**Bos taurus RPS29 (Small ribosomal subunit protein uS14)**

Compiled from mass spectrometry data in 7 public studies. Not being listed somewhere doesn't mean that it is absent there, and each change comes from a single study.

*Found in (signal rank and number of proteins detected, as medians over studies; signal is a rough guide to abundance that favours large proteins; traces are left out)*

myoblasts — rank 140 of 4800 (1 study)
submandibular gland — rank 350 of 3100 (1 study)
endometrial epithelial cells — rank 710 of 1700 (1 study)
granulosa cells — rank 1300 of 4100 (1 study)
anterior pituitary — rank 1200 of 3800 (1 study)
corpus luteum — rank 1100 of 1700 (1 study)
rumen epithelium — rank 1600 of 3000 (1 study)

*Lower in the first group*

conventional differentiation medium vs undifferentiated myoblasts in myoblast medium — primary bovine myoblast lines derived from skeletal muscle and expanded in culture — 2.2× (n=2)